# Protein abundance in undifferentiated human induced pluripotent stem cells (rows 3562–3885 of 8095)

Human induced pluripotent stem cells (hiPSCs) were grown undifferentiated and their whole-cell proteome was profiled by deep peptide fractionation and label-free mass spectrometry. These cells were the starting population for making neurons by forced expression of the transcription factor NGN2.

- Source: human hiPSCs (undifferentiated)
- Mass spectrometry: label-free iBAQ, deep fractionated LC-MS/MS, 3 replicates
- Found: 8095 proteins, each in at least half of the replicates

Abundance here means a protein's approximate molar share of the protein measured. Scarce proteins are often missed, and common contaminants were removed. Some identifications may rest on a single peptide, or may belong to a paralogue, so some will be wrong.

| Symbol | Description | Amount (ppm) | Detected in |
| --- | --- | --- | --- |
| CNIH4 | Protein cornichon homolog 4 | 13 | 3/3 |
| PIMREG | Protein PIMREG | 13 | 3/3 |
| TMEM11 | Transmembrane protein 11, mitochondrial | 13 | 3/3 |
| NUF2 | Kinetochore protein Nuf2 | 13 | 3/3 |
| AP3S2 | AP-3 complex subunit sigma-2 | 13 | 3/3 |
| ALG1 | Chitobiosyldiphosphodolichol beta-mannosyltransferase | 13 | 3/3 |
| XRN1 | 5'-3' exoribonuclease 1 | 13 | 3/3 |
| EZH2 | Histone-lysine N-methyltransferase EZH2 | 13 | 3/3 |
| RANBP9 | Ran-binding protein 9 | 13 | 3/3 |
| MB21D2 | Nucleotidyltransferase MB21D2 | 13 | 3/3 |
| KPNA1 | Importin subunit alpha-5 | 13 | 3/3 |
| CXorf38 | Uncharacterized protein CXorf38 | 13 | 2/3 |
| NOVA2 | RNA-binding protein Nova-2 | 13 | 3/3 |
| TAF9B | Transcription initiation factor TFIID subunit 9B | 13 | 3/3 |
| AKT1 | RAC-alpha serine/threonine-protein kinase | 13 | 3/3 |
| BLVRB | Flavin reductase (NADPH) | 13 | 3/3 |
| WDR62 | WD repeat-containing protein 62 | 13 | 3/3 |
| DNAJC17 | DnaJ homolog subfamily C member 17 | 13 | 3/3 |
| GABPA | GA-binding protein alpha chain | 13 | 3/3 |
| MIA2 | Melanoma inhibitory activity protein 2 | 13 | 3/3 |
| ATP6V0A2 | V-type proton ATPase 116 kDa subunit a 2 | 13 | 3/3 |
| H1-1 | Histone H1.1 | 13 | 3/3 |
| COG2 | Conserved oligomeric Golgi complex subunit 2 | 13 | 3/3 |
| NUMBL | Numb-like protein | 13 | 3/3 |
| LCLAT1 | Lysocardiolipin acyltransferase 1 | 13 | 3/3 |
| CMBL | Carboxymethylenebutenolidase homolog | 13 | 3/3 |
| PDP2 | [Pyruvate dehydrogenase [acetyl-transferring]]-phosphatase 2, mitochondrial | 13 | 3/3 |
| CHD2 | Chromodomain-helicase-DNA-binding protein 2 | 13 | 3/3 |
| STAT2 | Signal transducer and activator of transcription 2 | 13 | 3/3 |
| TRAPPC4 | Trafficking protein particle complex subunit 4 | 13 | 3/3 |
| TP53I11 | Tumor protein p53-inducible protein 11 | 13 | 3/3 |
| EIF4ENIF1 | Eukaryotic translation initiation factor 4E transporter | 13 | 3/3 |
| HIBADH | 3-hydroxyisobutyrate dehydrogenase, mitochondrial | 13 | 3/3 |
| MAIP1 | m-AAA protease-interacting protein 1, mitochondrial | 13 | 3/3 |
| PPAN | Suppressor of SWI4 1 homolog | 13 | 3/3 |
| ATM | Serine-protein kinase ATM | 13 | 3/3 |
| FOXRED1 | FAD-dependent oxidoreductase domain-containing protein 1 | 13 | 3/3 |
| ASAH1 | Acid ceramidase | 13 | 3/3 |
| CHMP7 | Charged multivesicular body protein 7 | 13 | 3/3 |
| UBQLN4 | Ubiquilin-4 | 13 | 3/3 |
| DYNLRB1 | Dynein light chain roadblock-type 1 | 13 | 3/3 |
| LAD1 | Ladinin-1 | 13 | 3/3 |
| GNL2 | Nucleolar GTP-binding protein 2 | 13 | 3/3 |
| KLHL7 | Kelch-like protein 7 | 13 | 3/3 |
| SYNRG | Synergin gamma | 13 | 3/3 |
| PACS1 | Phosphofurin acidic cluster sorting protein 1 | 13 | 3/3 |
| NT5C | 5'(3')-deoxyribonucleotidase, cytosolic type | 13 | 3/3 |
| DLG5 | Disks large homolog 5 | 13 | 3/3 |
| HEXA | Beta-hexosaminidase subunit alpha | 13 | 3/3 |
| SLC35A4 | SLC35A4 upstream open reading frame protein | 13 | 3/3 |
| EPHB4 | Ephrin type-B receptor 4 | 13 | 3/3 |
| METTL26 | Methyltransferase-like 26 | 13 | 3/3 |
| RPS6KA3 | Ribosomal protein S6 kinase alpha-3 | 13 | 3/3 |
| THOC7 | THO complex subunit 7 | 13 | 3/3 |
| TIMELESS | Protein timeless homolog | 13 | 3/3 |
| AVL9 | Late secretory pathway protein AVL9 homolog | 13 | 3/3 |
| PPFIA2 | Liprin-alpha-2 | 13 | 3/3 |
| CD151 | CD151 antigen | 13 | 3/3 |
| NCOR2 | Nuclear receptor corepressor 2 | 13 | 3/3 |
| PLXNB1 | Plexin-B1 | 13 | 3/3 |
| PCYT2 | Ethanolamine-phosphate cytidylyltransferase | 13 | 3/3 |
| NOTCH3 | Neurogenic locus notch homolog protein 3 | 13 | 3/3 |
| SPG7 | Mitochondrial inner membrane m-AAA protease component paraplegin | 13 | 3/3 |
| ARAP1 | Arf-GAP with Rho-GAP domain, ANK repeat and PH domain-containing protein 1 | 13 | 3/3 |
| PPIP5K2 | Inositol hexakisphosphate and diphosphoinositol-pentakisphosphate kinase 2 | 13 | 3/3 |
| NAA16 | N-alpha-acetyltransferase 16, NatA auxiliary subunit | 13 | 3/3 |
| MINPP1 | Multiple inositol polyphosphate phosphatase 1 | 12 | 3/3 |
| DDX3Y | ATP-dependent RNA helicase DDX3Y | 12 | 3/3 |
| SERPINA3 | Alpha-1-antichymotrypsin | 12 | 3/3 |
| STAMBP | STAM-binding protein | 12 | 3/3 |
| NAA30 | N-alpha-acetyltransferase 30 | 12 | 3/3 |
| LRRC8A | Volume-regulated anion channel subunit LRRC8A | 12 | 3/3 |
| CNN1 | Calponin-1 | 12 | 3/3 |
| RAD23A | UV excision repair protein RAD23 homolog A | 12 | 3/3 |
| COL4A2 | Collagen alpha-2(IV) chain | 12 | 3/3 |
| ABHD10 | Palmitoyl-protein thioesterase ABHD10, mitochondrial | 12 | 3/3 |
| LAMTOR2 | Ragulator complex protein LAMTOR2 | 12 | 3/3 |
| COQ5 | 2-methoxy-6-polyprenyl-1,4-benzoquinol methylase, mitochondrial | 12 | 3/3 |
| GBE1 | 1,4-alpha-glucan-branching enzyme | 12 | 3/3 |
| FN3KRP | Ketosamine-3-kinase | 12 | 3/3 |
| ZGPAT | Zinc finger CCCH-type with G patch domain-containing protein | 12 | 3/3 |
| AK6 | Adenylate kinase isoenzyme 6 | 12 | 3/3 |
| BNIP1 | Vesicle transport protein SEC20 | 12 | 3/3 |
| EHD3 | EH domain-containing protein 3 | 12 | 3/3 |
| TRAPPC5 | Trafficking protein particle complex subunit 5 | 12 | 3/3 |
| AK3 | GTP:AMP phosphotransferase AK3, mitochondrial | 12 | 3/3 |
| KIF21B | Kinesin-like protein KIF21B | 12 | 3/3 |
| GEMIN2 | Gem-associated protein 2 | 12 | 3/3 |
| COG7 | Conserved oligomeric Golgi complex subunit 7 | 12 | 3/3 |
| L2HGDH | L-2-hydroxyglutarate dehydrogenase, mitochondrial | 12 | 3/3 |
| RNF126 | E3 ubiquitin-protein ligase RNF126 | 12 | 3/3 |
| GNS | N-acetylglucosamine-6-sulfatase | 12 | 3/3 |
| RARS2 | Probable arginine--tRNA ligase, mitochondrial | 12 | 3/3 |
| PDK3 | [Pyruvate dehydrogenase (acetyl-transferring)] kinase isozyme 3, mitochondrial | 12 | 3/3 |
| LIMK2 | LIM domain kinase 2 | 12 | 3/3 |
| ASL | Argininosuccinate lyase | 12 | 3/3 |
| CNOT4 | CCR4-NOT transcription complex subunit 4 | 12 | 3/3 |
| MID1IP1 | Mid1-interacting protein 1 | 12 | 3/3 |
| INTS10 | Integrator complex subunit 10 | 12 | 3/3 |
| DMAC2L | ATP synthase subunit s, mitochondrial | 12 | 3/3 |
| PTGFRN | Prostaglandin F2 receptor negative regulator | 12 | 3/3 |
| RRP36 | Ribosomal RNA processing protein 36 homolog | 12 | 3/3 |
| EARS2 | Nondiscriminating glutamyl-tRNA synthetase EARS2, mitochondrial | 12 | 3/3 |
| SMC5 | Structural maintenance of chromosomes protein 5 | 12 | 3/3 |
| TRAPPC1 | Trafficking protein particle complex subunit 1 | 12 | 3/3 |
| SMIM20 | Small integral membrane protein 20 | 12 | 3/3 |
| POGLUT1 | Protein O-glucosyltransferase 1 | 12 | 3/3 |
| MRPS10 | Small ribosomal subunit protein uS10m | 12 | 3/3 |
| TRAPPC12 | Trafficking protein particle complex subunit 12 | 12 | 3/3 |
| FCF1 | rRNA-processing protein FCF1 homolog | 12 | 3/3 |
| KNSTRN | Small kinetochore-associated protein | 12 | 3/3 |
| KRI1 | Protein KRI1 homolog | 12 | 3/3 |
| MED29 | Mediator of RNA polymerase II transcription subunit 29 | 12 | 3/3 |
| KIF5A | Kinesin heavy chain isoform 5A | 12 | 3/3 |
| CLCC1 | Chloride channel CLIC-like protein 1 | 12 | 3/3 |
| PITPNC1 | Cytoplasmic phosphatidylinositol transfer protein 1 | 12 | 3/3 |
| ADAM17 | Disintegrin and metalloproteinase domain-containing protein 17 | 12 | 3/3 |
| LTN1 | E3 ubiquitin-protein ligase listerin | 12 | 3/3 |
| FARP1 | FERM, ARHGEF and pleckstrin domain-containing protein 1 | 12 | 3/3 |
| NCS1 | Neuronal calcium sensor 1 | 12 | 3/3 |
| ARL14EP | ARL14 effector protein | 12 | 3/3 |
| MGST3 | Glutathione S-transferase 3, mitochondrial | 12 | 3/3 |
| NCK1 | SH2/SH3 adapter protein NCK1 | 12 | 3/3 |
| MRPS17 | Small ribosomal subunit protein uS17m | 12 | 3/3 |
| TUT1 | Speckle targeted PIP5K1A-regulated poly(A) polymerase | 12 | 3/3 |
| RPAP2 | Putative RNA polymerase II subunit B1 CTD phosphatase RPAP2 | 12 | 3/3 |
| MED1 | Mediator of RNA polymerase II transcription subunit 1 | 12 | 3/3 |
| LRIG1 | Leucine-rich repeats and immunoglobulin-like domains protein 1 | 12 | 3/3 |
| CTSV | Cathepsin L2 | 12 | 3/3 |
| PTDSS2 | Phosphatidylserine synthase 2 | 12 | 3/3 |
| ZNF8 | Zinc finger protein 8 | 12 | 3/3 |
| MAP3K3 | Mitogen-activated protein kinase kinase kinase 3 | 12 | 3/3 |
| ISCA2 | Iron-sulfur cluster assembly 2 homolog, mitochondrial | 12 | 3/3 |
| DTL | Denticleless protein homolog | 12 | 3/3 |
| VARS2 | Valine--tRNA ligase, mitochondrial | 12 | 3/3 |
| VPS36 | Vacuolar protein-sorting-associated protein 36 | 12 | 3/3 |
| CUX1 | Homeobox protein cut-like 1 | 12 | 3/3 |
| MED16 | Mediator of RNA polymerase II transcription subunit 16 | 12 | 3/3 |
| CTSZ | Cathepsin Z | 12 | 3/3 |
| INTS11 | Integrator complex subunit 11 | 12 | 3/3 |
| MRPS5 | Small ribosomal subunit protein uS5m | 12 | 3/3 |
| RIOK2 | Serine/threonine-protein kinase RIO2 | 12 | 3/3 |
| KNOP1 | Lysine-rich nucleolar protein 1 | 12 | 3/3 |
| TARS3 | Threonine--tRNA ligase 2, cytoplasmic | 12 | 3/3 |
| RIOX2 | Ribosomal oxygenase 2 | 12 | 3/3 |
| KIAA0319L | Dyslexia-associated protein KIAA0319-like protein | 12 | 3/3 |
| RPF1 | Ribosome production factor 1 | 12 | 3/3 |
| NOL7 | U3 small nucleolar RNA-associated protein NOL7 | 12 | 3/3 |
| NCAPD3 | Condensin-2 complex subunit D3 | 12 | 3/3 |
| ZWILCH | Protein zwilch homolog | 12 | 3/3 |
| FAU | Ubiquitin-like FUBI-ribosomal protein eS30 fusion protein | 12 | 3/3 |
| HOMER1 | Homer protein homolog 1 | 12 | 3/3 |
| PHYHIPL | Phytanoyl-CoA hydroxylase-interacting protein-like | 12 | 3/3 |
| ANKZF1 | tRNA endonuclease ANKZF1 | 12 | 3/3 |
| ATL3 | Atlastin-3 | 12 | 3/3 |
| NDUFS7 | NADH dehydrogenase [ubiquinone] iron-sulfur protein 7, mitochondrial | 12 | 3/3 |
| TTC9C | Tetratricopeptide repeat protein 9C | 12 | 3/3 |
| SLC25A10 | Mitochondrial dicarboxylate carrier | 12 | 3/3 |
| ELOVL5 | Very long chain fatty acid elongase 5 | 12 | 3/3 |
| PPFIBP1 | Liprin-beta-1 | 12 | 3/3 |
| NARS2 | Asparaginyl-tRNA synthetase | 12 | 3/3 |
| PDXP | Chronophin | 12 | 3/3 |
| MELK | Maternal embryonic leucine zipper kinase | 12 | 3/3 |
| GSTCD | Glutathione S-transferase C-terminal domain-containing protein | 11 | 3/3 |
| KDSR | 3-ketodihydrosphingosine reductase | 11 | 3/3 |
| ATRIP | ATR-interacting protein | 11 | 3/3 |
| EPS15 | Epidermal growth factor receptor substrate 15 | 11 | 3/3 |
| RANBP6 | Ran-binding protein 6 | 11 | 3/3 |
| ZNF622 | Cytoplasmic 60S subunit biogenesis factor ZNF622 | 11 | 3/3 |
| ID3 | DNA-binding protein inhibitor ID-3 | 11 | 3/3 |
| ADA | Adenosine deaminase | 11 | 3/3 |
| MADD | MAP kinase-activating death domain protein | 11 | 3/3 |
| PAXX | Protein PAXX | 11 | 3/3 |
| LAPTM4B | Lysosomal-associated transmembrane protein 4B | 11 | 3/3 |
| CAMK2D | Calcium/calmodulin-dependent protein kinase type II subunit delta | 11 | 3/3 |
| MMAB | Corrinoid adenosyltransferase MMAB | 11 | 3/3 |
| CADM1 | Cell adhesion molecule 1 | 11 | 3/3 |
| MKLN1 | Muskelin | 11 | 3/3 |
| STK39 | STE20/SPS1-related proline-alanine-rich protein kinase | 11 | 3/3 |
| GUF1 | Translation factor GUF1, mitochondrial | 11 | 3/3 |
| CDK7 | Cyclin-dependent kinase 7 | 11 | 3/3 |
| GET4 | Golgi to ER traffic protein 4 homolog | 11 | 3/3 |
| PCBP3 | Poly(rC)-binding protein 3 | 11 | 3/3 |
| NDUFB5 | NADH dehydrogenase [ubiquinone] 1 beta subcomplex subunit 5, mitochondrial | 11 | 3/3 |
| XPO6 | Exportin-6 | 11 | 3/3 |
| SELENOS | Selenoprotein S | 11 | 3/3 |
| STAM2 | Signal transducing adapter molecule 2 | 11 | 3/3 |
| BCAT2 | Branched-chain-amino-acid aminotransferase, mitochondrial | 11 | 3/3 |
| PON2 | Serum paraoxonase/arylesterase 2 | 11 | 3/3 |
| MEMO1 | Protein MEMO1 | 11 | 3/3 |
| DHX35 | Probable ATP-dependent RNA helicase DHX35 | 11 | 3/3 |
| UQCC2 | Ubiquinol-cytochrome c reductase complex assembly factor 2 | 11 | 3/3 |
| CIAO3 | Cytosolic iron-sulfur assembly component 3 | 11 | 3/3 |
| KHDRBS3 | KH domain-containing, RNA-binding, signal transduction-associated protein 3 | 11 | 3/3 |
| SLC17A6 | Vesicular glutamate transporter 2 | 11 | 3/3 |
| TMSB10 | Thymosin beta-10 | 11 | 3/3 |
| ROR1 | Inactive tyrosine-protein kinase transmembrane receptor ROR1 | 11 | 3/3 |
| TRIO | Triple functional domain protein | 11 | 3/3 |
| KDM2B | Lysine-specific demethylase 2B | 11 | 3/3 |
| FAM83D | Protein FAM83D | 11 | 3/3 |
| WDCP | WD repeat and coiled-coil-containing protein | 11 | 3/3 |
| C11orf54 | Ester hydrolase C11orf54 | 11 | 3/3 |
| PPP4R1 | Serine/threonine-protein phosphatase 4 regulatory subunit 1 | 11 | 3/3 |
| ATG3 | Ubiquitin-like-conjugating enzyme ATG3 | 11 | 3/3 |
| SLC30A1 | Proton-coupled zinc antiporter SLC30A1 | 11 | 3/3 |
| NT5C2 | Cytosolic purine 5'-nucleotidase | 11 | 3/3 |
| CEP170B | Centrosomal protein of 170 kDa protein B | 11 | 3/3 |
| ACOT1 | Acyl-coenzyme A thioesterase 1 | 11 | 3/3 |
| TPD52 | Tumor protein D52 | 11 | 3/3 |
| OVCA2 | Esterase OVCA2 | 11 | 3/3 |
| LYRM7 | Complex III assembly factor LYRM7 | 11 | 3/3 |
| NSMCE2 | E3 SUMO-protein ligase NSE2 | 11 | 3/3 |
| GPSM1 | G-protein-signaling modulator 1 | 11 | 3/3 |
| MPZL1 | Myelin protein zero-like protein 1 | 11 | 3/3 |
| SPECC1 | Cytospin-B | 11 | 3/3 |
| TTC9 | Tetratricopeptide repeat protein 9A | 11 | 3/3 |
| MTPAP | Poly(A) RNA polymerase, mitochondrial | 11 | 3/3 |
| IKBIP | Inhibitor of nuclear factor kappa-B kinase-interacting protein | 11 | 3/3 |
| C1D | Nuclear nucleic acid-binding protein C1D | 11 | 3/3 |
| TTF1 | Transcription termination factor 1 | 11 | 2/3 |
| DDR1 | Epithelial discoidin domain-containing receptor 1 | 11 | 3/3 |
| MRPL50 | Large ribosomal subunit protein mL50 | 11 | 3/3 |
| SHROOM2 | Protein Shroom2 | 11 | 3/3 |
| METTL5 | rRNA N(6)-adenosine-methyltransferase METTL5 | 11 | 3/3 |
| SNUPN | Snurportin-1 | 11 | 3/3 |
| LRAT | Lecithin retinol acyltransferase | 11 | 3/3 |
| NSD1 | Histone-lysine N-methyltransferase, H3 lysine-36 specific | 11 | 3/3 |
| FAM124A | Protein FAM124A | 11 | 3/3 |
| RNF220 | E3 ubiquitin-protein ligase RNF220 | 11 | 3/3 |
| BOD1 | Biorientation of chromosomes in cell division protein 1 | 11 | 3/3 |
| ECE1 | Endothelin-converting enzyme 1 | 11 | 3/3 |
| GPAA1 | GPI-anchor transamidase component GPAA1 | 11 | 3/3 |
| SLC30A9 | Proton-coupled zinc antiporter SLC30A9, mitochondrial | 11 | 3/3 |
| GSDMD | Gasdermin-D | 11 | 3/3 |
| SHANK2 | SH3 and multiple ankyrin repeat domains protein 2 | 11 | 3/3 |
| CERS2 | Ceramide synthase 2 | 11 | 3/3 |
| TACC2 | Transforming acidic coiled-coil-containing protein 2 | 11 | 3/3 |
| ACAA1 | 3-ketoacyl-CoA thiolase, peroxisomal | 11 | 3/3 |
| LACTB | Serine beta-lactamase-like protein LACTB, mitochondrial | 11 | 3/3 |
| NEDD4L | E3 ubiquitin-protein ligase NEDD4-like | 11 | 3/3 |
| STOM | Stomatin | 11 | 3/3 |
| SEMA4D | Semaphorin-4D | 11 | 3/3 |
| RIPK1 | Receptor-interacting serine/threonine-protein kinase 1 | 11 | 3/3 |
| ADISSP | Adipose-secreted signaling protein | 11 | 3/3 |
| TCAF1 | TRPM8 channel-associated factor 1 | 11 | 3/3 |
| ISCU | Iron-sulfur cluster assembly enzyme ISCU | 11 | 3/3 |
| DIAPH3 | Protein diaphanous homolog 3 | 11 | 3/3 |
| DCAF8 | DDB1- and CUL4-associated factor 8 | 11 | 3/3 |
| ATL1 | Atlastin-1 | 11 | 3/3 |
| MRPS11 | Small ribosomal subunit protein uS11m | 11 | 3/3 |
| VPS13A | Intermembrane lipid transfer protein VPS13A | 11 | 3/3 |
| ZNF185 | Zinc finger protein 185 | 11 | 3/3 |
| YIF1B | Protein YIF1B | 11 | 3/3 |
| TTF2 | Transcription termination factor 2 | 11 | 3/3 |
| NDUFB1 | NADH dehydrogenase [ubiquinone] 1 beta subcomplex subunit 1 | 11 | 3/3 |
| MAP4K3 | Mitogen-activated protein kinase kinase kinase kinase 3 | 11 | 3/3 |
| SORBS1 | Sorbin and SH3 domain-containing protein 1 | 11 | 3/3 |
| CEMIP2 | Cell surface hyaluronidase CEMIP2 | 11 | 3/3 |
| ADPGK | ADP-dependent glucokinase | 11 | 3/3 |
| OIP5 | Protein Mis18-beta | 11 | 3/3 |
| C11orf98 | Uncharacterized protein C11orf98 | 11 | 3/3 |
| ETHE1 | Persulfide dioxygenase ETHE1, mitochondrial | 11 | 3/3 |
| RRM2B | Ribonucleoside-diphosphate reductase subunit M2 B | 11 | 3/3 |
| TOR1A | Torsin-1A | 11 | 3/3 |
| HIP1R | Huntingtin-interacting protein 1-related protein | 11 | 3/3 |
| HIC2 | Hypermethylated in cancer 2 protein | 11 | 3/3 |
| FAT1 | Protocadherin Fat 1 | 11 | 3/3 |
| ZC3HC1 | Zinc finger C3HC-type protein 1 | 11 | 3/3 |
| MAP7D3 | MAP7 domain-containing protein 3 | 11 | 3/3 |
| HAX1 | HCLS1-associated protein X-1 | 11 | 3/3 |
| POLR2L | DNA-directed RNA polymerases I, II, and III subunit RPABC5 | 11 | 3/3 |
| PHF23 | PHD finger protein 23 | 11 | 3/3 |
| TRIM27 | Zinc finger protein RFP | 11 | 3/3 |
| MAB21L1 | Putative nucleotidyltransferase MAB21L1 | 11 | 3/3 |
| SBF1 | Myotubularin-related protein 5 | 11 | 3/3 |
| NAV2 | Neuron navigator 2 | 11 | 3/3 |
| AUP1 | Lipid droplet-regulating VLDL assembly factor AUP1 | 11 | 3/3 |
| MAP7D1 | MAP7 domain-containing protein 1 | 11 | 3/3 |
| UAP1 | UDP-N-acetylhexosamine pyrophosphorylase | 11 | 3/3 |
| CWC22 | Pre-mRNA-splicing factor CWC22 homolog | 11 | 3/3 |
| EED | Polycomb protein EED | 11 | 3/3 |
| RPL39 | Large ribosomal subunit protein eL39 | 11 | 3/3 |
| ARFGEF2 | Brefeldin A-inhibited guanine nucleotide-exchange protein 2 | 11 | 3/3 |
| MALSU1 | Mitochondrial assembly of ribosomal large subunit protein 1 | 11 | 3/3 |
| DERA | Deoxyribose-phosphate aldolase | 11 | 3/3 |
| FAM120B | Constitutive coactivator of peroxisome proliferator-activated receptor gamma | 11 | 3/3 |
| MON2 | Protein MON2 homolog | 11 | 3/3 |
| RABL3 | Rab-like protein 3 | 11 | 3/3 |
| PKP4 | Plakophilin-4 | 11 | 3/3 |
| MSMO1 | Methylsterol monooxygenase 1 | 11 | 3/3 |
| VPS18 | Vacuolar protein sorting-associated protein 18 homolog | 11 | 3/3 |
| CAPN5 | Calpain-5 | 11 | 3/3 |
| DOCK3 | Dedicator of cytokinesis protein 3 | 11 | 3/3 |
| CHCHD1 | Small ribosomal subunit protein mS37 | 11 | 3/3 |
| CRLF3 | Cytokine receptor-like factor 3 | 11 | 3/3 |
| MTMR2 | Phosphatidylinositol-3,5-bisphosphate 3-phosphatase MTMR2 | 11 | 3/3 |
| RHPN2 | Rhophilin-2 | 10 | 3/3 |
| C18orf32 | UPF0729 protein C18orf32 | 10 | 2/3 |
| COG5 | Conserved oligomeric Golgi complex subunit 5 | 10 | 3/3 |
| HIF1AN | Hypoxia-inducible factor 1-alpha inhibitor | 10 | 3/3 |
| AGT | Angiotensinogen | 10 | 3/3 |
| YJU2 | Splicing factor YJU2 | 10 | 3/3 |
| VMA12 | Vacuolar ATPase assembly protein VMA12 | 10 | 3/3 |
| DCHS1 | Protocadherin-16 | 10 | 3/3 |
| NOTCH1 | Neurogenic locus notch homolog protein 1 | 10 | 3/3 |
| ADGRL1 | Adhesion G protein-coupled receptor L1 | 10 | 3/3 |
| CCDC59 | Thyroid transcription factor 1-associated protein 26 | 10 | 3/3 |
| LAMTOR3 | Ragulator complex protein LAMTOR3 | 10 | 3/3 |
| PCDH17 | Protocadherin-17 | 10 | 3/3 |
| NAA20 | N-alpha-acetyltransferase 20 | 10 | 3/3 |
| CENPH | Centromere protein H | 10 | 3/3 |
| HMG20A | High mobility group protein 20A | 10 | 3/3 |
| UNC119 | Protein unc-119 homolog A | 10 | 3/3 |
| TJAP1 | Tight junction-associated protein 1 | 10 | 3/3 |
| SRGAP2 | SLIT-ROBO Rho GTPase-activating protein 2 | 10 | 3/3 |
| DBT | Lipoamide acyltransferase component of branched-chain alpha-keto acid dehydrogenase complex, mitochondrial | 10 | 3/3 |
| CRYM | Ketimine reductase mu-crystallin | 10 | 3/3 |
| HSD17B7 | 3-keto-steroid reductase/17-beta-hydroxysteroid dehydrogenase 7 | 10 | 3/3 |
| SAAL1 | Protein SAAL1 | 10 | 3/3 |
| PKN2 | Serine/threonine-protein kinase N2 | 10 | 3/3 |
| MARCHF5 | E3 ubiquitin-protein ligase MARCHF5 | 10 | 3/3 |
| TRIM32 | E3 ubiquitin-protein ligase TRIM32 | 10 | 3/3 |
| RBFOX2 | RNA binding protein fox-1 homolog 2 | 10 | 3/3 |
| NDUFAF7 | Protein arginine methyltransferase NDUFAF7, mitochondrial | 10 | 3/3 |